HCCS – Cytochrome c heme lyase in Chlorocebus sabaeus [A0A0D9RRW9]

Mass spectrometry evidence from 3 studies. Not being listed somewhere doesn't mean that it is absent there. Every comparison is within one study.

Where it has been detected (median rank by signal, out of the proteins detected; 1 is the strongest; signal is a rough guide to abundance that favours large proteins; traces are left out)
- Vero E6 cells (Chlorocebus sabaeus with Severe acute respiratory syndrome coronavirus 2)	no. 1300 of 5200 (2 studies, 1100 to 1500)
- Vero E6 cells	no. 1500 of 5100 (2 studies, 1400 to 1600)
- COS-7 cells	no. 2300 of 7900 (1 study)